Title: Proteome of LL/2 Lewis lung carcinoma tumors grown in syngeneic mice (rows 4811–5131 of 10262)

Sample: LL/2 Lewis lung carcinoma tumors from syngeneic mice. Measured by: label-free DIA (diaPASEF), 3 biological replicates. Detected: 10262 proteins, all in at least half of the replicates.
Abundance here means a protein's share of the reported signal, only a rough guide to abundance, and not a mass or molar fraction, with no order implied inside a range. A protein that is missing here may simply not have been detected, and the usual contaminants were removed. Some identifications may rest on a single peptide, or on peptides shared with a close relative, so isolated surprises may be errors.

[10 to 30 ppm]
gene_name	accession	protein_name
Abca4	O35600	Retinal-specific phospholipid-transporting ATPase ABCA4
Abhd17b	Q7M759	Alpha/beta hydrolase domain-containing protein 17B
Abhd5	Q9DBL9	1-acylglycerol-3-phosphate O-acyltransferase ABHD5
Acsf3	Q3URE1	Malonate--CoA ligase ACSF3, mitochondrial
Adarb1	Q91ZS8	Double-stranded RNA-specific editase 1
Afap1	Q80YS6	Actin filament-associated protein 1
Agfg2	Q80WC7	Arf-GAP domain and FG repeat-containing protein 2
Aig1	Q9D8B1	Androgen-induced gene 1 protein
Akap10	O88845	A-kinase anchor protein 10, mitochondrial
Akt1s1	Q9D1F4	Proline-rich AKT1 substrate 1
Alkbh3	Q8K1E6	Alpha-ketoglutarate-dependent dioxygenase alkB homolog 3
Angptl2	Q9R045	Angiopoietin-related protein 2
Ankle2	Q6P1H6	Ankyrin repeat and LEM domain-containing protein 2
Ankrd52	Q8BTI7	Serine/threonine-protein phosphatase 6 regulatory ankyrin repeat subunit C
Ap1g2	O88512	AP-1 complex subunit gamma-like 2
Apoc3	P33622	Apolipoprotein C-III
Arhgap23	Q69ZH9	Rho GTPase-activating protein 23
Arhgap25	Q8BYW1	Rho GTPase-activating protein 25
Arhgef10l	A2AWP8	Rho guanine nucleotide exchange factor 10-like protein
Arhgef12	Q8R4H2	Rho guanine nucleotide exchange factor 12
Arl5a	Q80ZU0	ADP-ribosylation factor-like protein 5A
Armh3	Q6PD19	Armadillo-like helical domain-containing protein 3
Arsa	P50428	Arylsulfatase A
Asap1	Q9QWY8	Arf-GAP with SH3 domain, ANK repeat and PH domain-containing protein 1
Asb3	Q9WV72	Ankyrin repeat and SOCS box protein 3
Asf1a	Q9CQE6	Histone chaperone ASF1A
Atg2a	Q6P4T0	Autophagy-related protein 2 homolog A
Atp13a3	Q5XF89	Polyamine-transporting ATPase 13A3
Atp6v0c	P63082	V-type proton ATPase 16 kDa proteolipid subunit c
Atraid	Q6PGD0	All-trans retinoic acid-induced differentiation factor
Atxn3	Q9CVD2	Ataxin-3
B4galnt1	Q09200	Beta-1,4 N-acetylgalactosaminyltransferase 1
Bcl2l11	O54918	Bcl-2-like protein 11
Bloc1s5	Q8R015	Biogenesis of lysosome-related organelles complex 1 subunit 5
Borcs5	Q9D920	BLOC-1-related complex subunit 5
Braf	P28028	Serine/threonine-protein kinase B-raf
Brat1	Q8C3R1	Integrator complex assembly factor BRAT1
Btd	Q8CIF4	Biotinidase
Bud31	Q6PGH1	Protein BUD31 homolog
C2cd5	Q7TPS5	C2 domain-containing protein 5
Cask	O70589	Peripheral plasma membrane protein CASK
Ccdc90b	Q8C3X2	Coiled-coil domain-containing protein 90B, mitochondrial
Cd9	P40240	CD9 antigen
Cdh4	P39038	Cadherin-4
Cdk16	Q04735	Cyclin-dependent kinase 16
Cdkn1b	P46414	Cyclin-dependent kinase inhibitor 1B
Cebpb	P28033	CCAAT/enhancer-binding protein beta
Cetn2	Q9R1K9	Centrin-2
Cfap58	B2RW38	Cilia- and flagella-associated protein 58
Cgnl1	Q6AW69	Cingulin-like protein 1
Chchd2	Q9D1L0	Coiled-coil-helix-coiled-coil-helix domain-containing protein 2
Chrac1	Q9JKP8	Chromatin accessibility complex protein 1
Chuk	Q60680	Inhibitor of nuclear factor kappa-B kinase subunit alpha
Churc1	Q6DG52	Protein Churchill
Cit	P49025	Citron Rho-interacting kinase
Clcn3	P51791	H(+)/Cl(-) exchange transporter 3
Clec12a	Q504P2	C-type lectin domain family 12 member A
Clec1a	Q8BWY2	C-type lectin domain family 1 member A
Cog1	Q9Z160	Conserved oligomeric Golgi complex subunit 1
Cog3	Q8CI04	Conserved oligomeric Golgi complex subunit 3
Col14a1	Q80X19	Collagen alpha-1(XIV) chain
Commd1	Q8K4M5	COMM domain-containing protein 1
Commd9	Q8K2Q0	COMM domain-containing protein 9
Copz2	Q9JHH9	Coatomer subunit zeta-2
Coq5	Q9CXI0	2-methoxy-6-polyprenyl-1,4-benzoquinol methylase, mitochondrial
Coq8b	Q566J8	Atypical kinase COQ8B, mitochondrial
Cox7a2l	Q61387	Cytochrome c oxidase subunit 7A2-like, mitochondrial
Cpxm2	Q9D2L5	Inactive carboxypeptidase-like protein X2
Crls1	Q80ZM8	Cardiolipin synthase (CMP-forming)
Csad	Q9DBE0	Cysteine sulfinic acid decarboxylase
Cspg4	Q8VHY0	Chondroitin sulfate proteoglycan 4
Ctdspl	P58465	CTD small phosphatase-like protein
Cwc15	Q9JHS9	Spliceosome-associated protein CWC15 homolog
Cxxc1	Q9CWW7	CXXC-type zinc finger protein 1
D17h6s53e	Q9Z1R4	Uncharacterized protein C6orf47 homolog
Ddx11	Q6AXC6	ATP-dependent DNA helicase DDX11
Dennd2a	Q8C4S8	DENN domain-containing protein 2A
Derl3	Q9D8K3	Derlin-3
Dhtkd1	A2ATU0	2-oxoadipate dehydrogenase complex component E1
Dnaaf5	B9EJR8	Dynein axonemal assembly factor 5
Dock8	Q8C147	Dedicator of cytokinesis protein 8
Dph5	Q9CWQ0	Diphthine methyl ester synthase
Dpp8	Q80YA7	Dipeptidyl peptidase 8
Dtd2	Q8BHA3	D-aminoacyl-tRNA deacylase 2
Dtnbp1	Q91WZ8	Dysbindin
Dym	Q8CHY3	Dymeclin
Echdc3	Q9D7J9	Enoyl-CoA hydratase domain-containing protein 3, mitochondrial
Ehmt1	Q5DW34	Histone-lysine N-methyltransferase EHMT1
Elp5	Q99L85	Elongator complex protein 5
Enpp5	Q9EQG7	Ectonucleotide pyrophosphatase/phosphodiesterase family member 5
Erc1	Q99MI1	ELKS/Rab6-interacting/CAST family member 1
Fam76b	Q80XP8	Protein FAM76B
Fbxo7	Q3U7U3	F-box only protein 7
Fcsk	Q7TMC8	L-fucose kinase
Fgfr1	P16092	Fibroblast growth factor receptor 1
Fgfr1op2	Q9CRA9	FGFR1 oncogene partner 2 homolog
Fmnl1	Q9JL26	Formin-like protein 1
Fpgs	P48760	Folylpolyglutamate synthase, mitochondrial
FRRS1	Q8K385	Ferric-chelate reductase 1
Fyttd1	Q91Z49	UAP56-interacting factor
Fzd7	Q61090	Frizzled-7
Gabarap	Q9DCD6	Gamma-aminobutyric acid receptor-associated protein
Gabarapl1	Q8R3R8	Gamma-aminobutyric acid receptor-associated protein-like 1
Gba2	Q69ZF3	Non-lysosomal glucosylceramidase
Gfm2	Q8R2Q4	Ribosome-releasing factor 2, mitochondrial
Gfpt2	Q9Z2Z9	Glutamine--fructose-6-phosphate aminotransferase [isomerizing] 2
Ghdc	Q99J23	GH3 domain-containing protein
Gins1	Q9CZ15	DNA replication complex GINS protein PSF1
Gins2	Q9D600	DNA replication complex GINS protein PSF2
Gne	Q91WG8	Bifunctional UDP-N-acetylglucosamine 2-epimerase/N-acetylmannosamine kinase
Golm2	Q6P2L7	Protein GOLM2
Gpatch11	Q3UFS4	G patch domain-containing protein 11
Gpr108	Q91WD0	Protein GPR108
Gpsm1	Q6IR34	G-protein-signaling modulator 1
Gramd1a	Q8VEF1	Protein Aster-A
Grk6	O70293	G protein-coupled receptor kinase 6
Gtf2e2	Q9D902	General transcription factor IIE subunit 2
Gtf2h4	O70422	General transcription factor IIH subunit 4
Gtpbp3	Q923K4	5-taurinomethyluridine-[tRNA] synthase subunit GTPB3, mitochondrial
Haus5	Q9D786	HAUS augmin-like complex subunit 5
Heatr5b	Q8C547	HEAT repeat-containing protein 5B
Helz2	E9QAM5	3'-5' exoribonuclease HELZ2
Hmbs	P22907	Porphobilinogen deaminase
Hp	Q61646	Haptoglobin
Hsd17b8	P50171	(3R)-3-hydroxyacyl-CoA dehydrogenase
Ifi202	Q9R002	Interferon-activable protein 202
Ifit1	Q64282	Antiviral innate immune response effector IFIT1
Ikbkg	O88522	NF-kappa-B essential modulator
Inppl1	Q6P549	Phosphatidylinositol 3,4,5-trisphosphate 5-phosphatase 2
Itch	Q8C863	E3 ubiquitin-protein ligase Itchy
Kct2	Q8K201	Keratinocyte-associated transmembrane protein 2
Kdm3b	Q6ZPY7	Lysine-specific demethylase 3B
Kif23	E9Q5G3	Kinesin-like protein KIF23
Kremen1	Q99N43	Kremen protein 1
Lamb2	Q61292	Laminin subunit beta-2
Larp4b	Q6A0A2	La-related protein 4B
Lhfpl6	Q8BM86	LHFPL tetraspan subfamily member 6 protein
Limd2	Q8BGB5	LIM domain-containing protein 2
Litaf	Q9JLJ0	Lipopolysaccharide-induced tumor necrosis factor-alpha factor homolog
Lpar1	P61793	Lysophosphatidic acid receptor 1
Lrmda	Q9D9B4	Leucine-rich melanocyte differentiation-associated protein
Lrrc58	Q3UGP9	Leucine-rich repeat-containing protein 58
Lrrc7	Q80TE7	Leucine-rich repeat-containing protein 7
Ly9	Q01965	T-lymphocyte surface antigen Ly-9
Map7d1	A2AJI0	MAP7 domain-containing protein 1
Mau2	Q9D2X5	MAU2 chromatid cohesion factor homolog
Med20	Q9R0X0	Mediator of RNA polymerase II transcription subunit 20
Melk	Q61846	Maternal embryonic leucine zipper kinase
Mest	Q07646	Mesoderm-specific transcript protein
Met	P16056	Hepatocyte growth factor receptor
Mgarp	Q8VI64	Protein MGARP
Mgme1	Q9CXC3	Mitochondrial genome maintenance exonuclease 1
Mios	Q8VE19	GATOR2 complex protein MIOS
Mkln1	O89050	Muskelin
Mlst8	Q9DCJ1	Target of rapamycin complex subunit LST8
Mmgt1	Q8K273	ER membrane protein complex subunit 5
Mmrn2	A6H6E2	Multimerin-2
Mphosph6	Q9D1Q1	M-phase phosphoprotein 6
Mpi	Q924M7	Mannose-6-phosphate isomerase
Mtmr2	Q9Z2D1	Phosphatidylinositol-3,5-bisphosphate 3-phosphatase MTMR2
Mto1	Q923Z3	5-taurinomethyluridine-[tRNA] synthase subunit MTO1, mitochondrial
Mylk	Q6PDN3	Myosin light chain kinase, smooth muscle
Naa30	Q8CES0	N-alpha-acetyltransferase 30
Nck2	O55033	Cytoplasmic protein NCK2
Ncor2	Q9WU42	Nuclear receptor corepressor 2
Ndst1	Q3UHN9	Bifunctional heparan sulfate N-deacetylase/N-sulfotransferase 1
Nectin2	P32507	Nectin-2
Nedd8	P29595	Ubiquitin-like protein NEDD8
Nf1	Q04690	Neurofibromin
Nfat5	Q9WV30	Nuclear factor of activated T-cells 5
Nme7	Q9QXL8	Nucleoside diphosphate kinase homolog 7
Nol12	Q8BG17	Nucleolar protein 12
Nom1	Q3UFM5	Nucleolar MIF4G domain-containing protein 1
Nqo1	Q64669	NAD(P)H dehydrogenase [quinone] 1
Nr3c1	P06537	Glucocorticoid receptor
Nrp1	P97333	Neuropilin-1
Nsd2	Q8BVE8	Histone-lysine N-methyltransferase NSD2
Ntan1	Q64311	Protein N-terminal asparagine amidohydrolase
Numbl	O08919	Numb-like protein
Nxt1	Q9QZV9	NTF2-related export protein 1
Ogn	Q62000	Mimecan
Otud6b	Q8K2H2	Deubiquitinase OTUD6B
P01648	P01648	Ig kappa chain V-V region HP 91A3
P33monox	Q9DBN4	Putative monooxygenase p33MONOX
Papss2	O88428	Bifunctional 3'-phosphoadenosine 5'-phosphosulfate synthase 2
Parg	O88622	Poly(ADP-ribose) glycohydrolase
Parp2	O88554	Poly [ADP-ribose] polymerase 2
Patl1	Q3TC46	Protein PAT1 homolog 1
Pawr	Q925B0	PRKC apoptosis WT1 regulator protein
Pdcd2	P46718	Programmed cell death protein 2
Peg3	Q3URU2	Paternally-expressed gene 3 protein
Pex6	Q99LC9	Peroxisomal ATPase PEX6
Pgpep1	Q9ESW8	Pyroglutamyl-peptidase 1
Phf10	Q9D8M7	PHD finger protein 10
Phf8	Q80TJ7	Histone lysine demethylase PHF8
Phldb1	Q6PDH0	Pleckstrin homology-like domain family B member 1
Pign	Q9R1S3	GPI ethanolamine phosphate transferase 1
Pipox	Q9D826	Peroxisomal sarcosine oxidase
Plch1	Q4KWH5	1-phosphatidylinositol 4,5-bisphosphate phosphodiesterase eta-1
Plin2	P43883	Perilipin-2
Pole	Q9WVF7	DNA polymerase epsilon catalytic subunit A
Pon1	P52430	Serum paraoxonase/arylesterase 1
Ppp1r14b	Q62084	Protein phosphatase 1 regulatory subunit 14B
Prkdc	P97313	DNA-dependent protein kinase catalytic subunit
Prrc1	Q3UPH1	Protein PRRC1
Psmd10	Q9Z2X2	26S proteasome non-ATPase regulatory subunit 10
Pten	O08586	Phosphatidylinositol 3,4,5-trisphosphate 3-phosphatase and dual-specificity protein phosphatase PTEN
Ptpn12	P35831	Tyrosine-protein phosphatase non-receptor type 12
Ptpre	P49446	Receptor-type tyrosine-protein phosphatase epsilon
Pyroxd2	Q3U4I7	Pyridine nucleotide-disulfide oxidoreductase domain-containing protein 2
Q9D7E4	Q9D7E4	UPF0449 protein C19orf25 homolog
Qrich1	Q3UA37	Transcriptional regulator QRICH1
Qsox1	Q8BND5	Sulfhydryl oxidase 1
Rab3il1	Q8VDV3	Guanine nucleotide exchange factor for Rab-3A
Raet1d	Q9JI58	Retinoic acid early-inducible protein 1-delta
Raf1	Q99N57	RAF proto-oncogene serine/threonine-protein kinase
Rai14	Q9EP71	Ankycorbin
Rasa2	P58069	Ras GTPase-activating protein 2
Rasa4	Q6PFQ7	Ras GTPase-activating protein 4
Rassf2	Q8BMS9	Ras association domain-containing protein 2
Rcc1l	Q9CYF5	RCC1-like G exchanging factor-like protein
Rce1	P57791	CAAX prenyl protease 2
Rdh13	Q8CEE7	Retinol dehydrogenase 13
Relch	Q148V7	RAB11-binding protein RELCH
Rfk	Q8CFV9	Riboflavin kinase
Rgs10	Q9CQE5	Regulator of G-protein signaling 10
Rin3	P59729	Ras and Rab interactor 3
Rnf26	Q8BUH7	E3 ubiquitin-protein ligase RNF26
Rnpc3	Q3UZ01	RNA-binding region-containing protein 3
Rock1	P70335	Rho-associated protein kinase 1
Rpap1	Q80TE0	RNA polymerase II-associated protein 1
Rprd2	Q6NXI6	Regulation of nuclear pre-mRNA domain-containing protein 2
Rsrc1	Q9DBU6	Serine/Arginine-related protein 53
Rufy2	Q8R4C2	RUN and FYVE domain-containing protein 2
Rufy3	Q9D394	Protein RUFY3
Runx2	Q08775	Runt-related transcription factor 2
Sap130	Q8BIH0	Histone deacetylase complex subunit SAP130
Sars2	Q9JJL8	Serine--tRNA ligase, mitochondrial
Scamp1	Q8K021	Secretory carrier-associated membrane protein 1
Scd1	P13516	Acyl-CoA desaturase 1
Scd4	Q6T707	Stearoyl-CoA desaturase 4
Sclt1	G5E861	Sodium channel and clathrin linker 1
Scrn2	Q8VCA8	Secernin-2
Sdf4	Q61112	45 kDa calcium-binding protein
Selenok	Q9JLJ1	Selenoprotein K
Sfr1	Q8BP27	Swi5-dependent recombination DNA repair protein 1 homolog
Sik3	Q6P4S6	Serine/threonine-protein kinase SIK3
Slc25a19	Q9DAM5	Mitochondrial thiamine pyrophosphate carrier
Slc25a36	Q922G0	Solute carrier family 25 member 36
Slc2a3	P32037	Solute carrier family 2, facilitated glucose transporter member 3
Slc30a1	Q60738	Proton-coupled zinc antiporter SLC30A1
Slc39a1	Q9QZ03	Zinc transporter ZIP1
Smarcad1	Q04692	SWI/SNF-related matrix-associated actin-dependent regulator of chromatin subfamily A containing DEAD/H box 1
Smarcd3	Q6P9Z1	SWI/SNF-related matrix-associated actin-dependent regulator of chromatin subfamily D member 3
Smyd2	Q8R5A0	N-lysine methyltransferase SMYD2
Sp3	O70494	Transcription factor Sp3
Specc1	Q5SXY1	Cytospin-B
Spp1	P10923	Osteopontin
Srgap1	Q91Z69	SLIT-ROBO Rho GTPase-activating protein 1
St3gal2	Q11204	CMP-N-acetylneuraminate-beta-galactosamide-alpha-2,3-sialyltransferase 2
Stard3	Q61542	StAR-related lipid transfer protein 3
Stard7	Q8R1R3	StAR-related lipid transfer protein 7, mitochondrial
Strbp	Q91WM1	Spermatid perinuclear RNA-binding protein
Stx2	Q00262	Syntaxin-2
Stxbp6	Q8R3T5	Syntaxin-binding protein 6
Sumf1	Q8R0F3	Formylglycine-generating enzyme
Suox	Q8R086	Sulfite oxidase, mitochondrial
Tacc3	Q9JJ11	Transforming acidic coiled-coil-containing protein 3
Taf12	Q8VE65	Transcription initiation factor TFIID subunit 12
Taf5	Q8C092	Transcription initiation factor TFIID subunit 5
Taf5l	Q91WQ5	TAF5-like RNA polymerase II p300/CBP-associated factor-associated factor 65 kDa subunit 5L
Taf6l	Q8R2K4	TAF6-like RNA polymerase II p300/CBP-associated factor-associated factor 65 kDa subunit 6L
Taok2	Q6ZQ29	Serine/threonine-protein kinase TAO2
Tcf21	O35437	Transcription factor 21
Tdp1	Q8BJ37	Tyrosyl-DNA phosphodiesterase 1
Tecpr1	Q80VP0	Tectonin beta-propeller repeat-containing protein 1
Tekt4	Q149S1	Tektin-4
Thbs3	Q05895	Thrombospondin-3
Tlr2	Q9QUN7	Toll-like receptor 2
Tm2d3	Q8BJ83	TM2 domain-containing protein 3
Tm7sf3	Q9CRG1	Transmembrane 7 superfamily member 3
Tmem177	Q8BPE4	Transmembrane protein 177
Tmem192	Q9CXT7	Transmembrane protein 192
Tmem39b	Q810L4	Transmembrane protein 39B
Tmprss13	Q5U405	Transmembrane protease serine 13
Tom1l2	Q5SRX1	TOM1-like protein 2
Tor2a	Q8R1J9	Torsin-2A
Tpbg	Q9Z0L0	Trophoblast glycoprotein
Trappc11	B2RXC1	Trafficking protein particle complex subunit 11
Trappc13	Q3TIR1	Trafficking protein particle complex subunit 13
Trappc2	Q9CQP2	Trafficking protein particle complex subunit 2
Trappc9	Q3U0M1	Trafficking protein particle complex subunit 9
Trim32	Q8CH72	E3 ubiquitin-protein ligase TRIM32
Ttc28	Q80XJ3	Tetratricopeptide repeat protein 28
Tut1	Q8R3F9	Speckle targeted PIP5K1A-regulated poly(A) polymerase
Tvp23b	Q9D8T4	Golgi apparatus membrane protein TVP23 homolog B
Tyms	P07607	Thymidylate synthase
Ubiad1	Q9DC60	UbiA prenyltransferase domain-containing protein 1
Uckl1	Q91YL3	Uridine-cytidine kinase-like 1
Upp2	Q8CGR7	Uridine phosphorylase 2
Uqcc3	Q8K2T4	Ubiquinol-cytochrome-c reductase complex assembly factor 3
Usf1	Q61069	Upstream stimulatory factor 1
Usp30	Q3UN04	Ubiquitin carboxyl-terminal hydrolase 30
Vcpkmt	Q8C436	Protein N-lysine methyltransferase METTL21D
Vezt	Q3ZK22	Vezatin
Vma12	Q5SYH2	Vacuolar ATPase assembly protein VMA12
Vrk3	Q8K3G5	Serine/threonine-protein kinase VRK3
Vsig10	D3YX43	V-set and immunoglobulin domain-containing protein 10
Vwa1	Q8R2Z5	von Willebrand factor A domain-containing protein 1
Wdr20	Q9D5R2	WD repeat-containing protein 20
Wdr7	Q920I9	WD repeat-containing protein 7
Yeats4	Q9CR11	YEATS domain-containing protein 4
Yif1a	Q91XB7	Protein YIF1A
Ypel5	P62700	Protein yippee-like 5
Zdhhc17	Q80TN5	Palmitoyltransferase ZDHHC17
Zdhhc21	Q9D270	Palmitoyltransferase ZDHHC21
Zdhhc6	Q9CPV7	Palmitoyltransferase ZDHHC6
Zmiz1	Q6P1E1	Zinc finger MIZ domain-containing protein 1
Znf512	Q69Z99	Zinc finger protein 512
Znf592	Q8BHZ4	Zinc finger protein 592
Znf622	Q91VY9	Cytoplasmic 60S subunit biogenesis factor ZNF622